Title: ATP13A2 – Cation-transporting ATPase in Sus scrofa

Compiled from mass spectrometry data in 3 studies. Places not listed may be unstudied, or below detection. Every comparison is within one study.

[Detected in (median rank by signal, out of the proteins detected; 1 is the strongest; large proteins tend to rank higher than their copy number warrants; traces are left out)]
  anterior pituitary cells	#3500 of 6400 (1 study)
  pancreas	#4300 of 6900 (1 study)
  pancreatic ductal organoids	#5000 of 8300 (1 study)